**AMER3 – APC membrane recruitment protein 3, Homo sapiens [Q8N944]**

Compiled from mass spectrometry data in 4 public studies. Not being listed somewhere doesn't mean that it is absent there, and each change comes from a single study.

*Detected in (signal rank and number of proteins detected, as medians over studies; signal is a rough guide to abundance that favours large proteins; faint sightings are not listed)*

- MO3.13 cells — #980 of 1700 (1 study)

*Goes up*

- human KOLF2.1J iPSCs differentiated into neurons in culture; day 10 of neuronal differentiation vs undifferentiated iPSCs: quantified only in day 10 (n=5)
- human KOLF2.1J iPSCs differentiated into neurons in culture; day 14 of neuronal differentiation vs undifferentiated iPSCs: quantified only in day 14 (n=5)
- human KOLF2.1J iPSCs differentiated into neurons in culture; day 21 of neuronal differentiation vs undifferentiated iPSCs: quantified only in day 21 (n=5)
- human KOLF2.1J iPSCs differentiated into neurons in culture; day 28 of neuronal differentiation vs undifferentiated iPSCs: quantified only in day 28 (n=5)

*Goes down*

- human NB1 neuroblastoma cells; ALKAL2 with lorlatinib vs ALKAL2 alone, 24 h: 1.5x (n=2)
- human NCI-H660 cells; compound T (48 h) vs DMSO: 1.7x (n=3)